## Polar metabolites of a Bacillus subtilis yqgC mutant grown in LB, positive mode

yqgC is an uncharacterised Bacillus subtilis gene that lies upstream of sodA, which encodes the manganese superoxide dismutase, and is transcribed with it. Cells lacking yqgC were grown in LB without added manganese. Cold-solvent extracts of these cells were analysed by hydrophilic-interaction LC-MS.

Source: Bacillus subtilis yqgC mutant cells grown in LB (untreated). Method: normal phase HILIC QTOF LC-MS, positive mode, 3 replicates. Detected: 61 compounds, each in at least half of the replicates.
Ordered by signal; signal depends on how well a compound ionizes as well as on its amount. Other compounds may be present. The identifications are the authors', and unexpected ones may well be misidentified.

Leucine
Phenylalanine
Urea
Lysine
Ornithine
Proline
Hypoxanthine
Histidine
Methionine
Valine
Tyrosine
Arginine
Homoserine
Threonine
Guanine
Tryptophan
Citrulline
Acetylornithine
Aspartic acid
Nicotinic acid
GABA
O-Acetylhomoserine
Imidazole acetaldehyde
Pyrrole-2-carboxylic acid
2,6-Diaminopimelic acid
N6-Acetyllysine
N-Formylkynurenine
N-Succinyl-2,6-diaminopimelic acid
NAD+
Methionine sulfoxide
Adenine
N-Formylmethionine
Galactosylglycerol
Saccharopine
N-Acetylglucosamine
N-Acetylglucosamine phosphate
Serine
Propanoyl phosphate
Ribose 5-phosphate
Guanosine
Glyoxylic acid
S-Adenosylmethionine
Methylhistidine
Erythrose 4-phosphate
Mannosylglycerate
D-glycero-D-manno-heptose 7-phosphate
cAMP
ATP
Fucose 1-phosphate
4'-Phosphopantothenic acid
dGTP
5'-Methylthioadenosine
Anthranilic acid
Methylglyoxal
Glucosamine 6-phosphate
Glutathione disulfide
N-Acetylglutamate 5-semialdehyde
Fumaric acid
Dimethylmalic acid
Glutathione
Glyceraldehyde 3-phosphate or Dihydroxyacetone phosphate

Leucine and phenylalanine dominate, with urea, lysine and ornithine next. This mass spectrometry signal depends on ionisation, so it orders compounds only roughly by amount.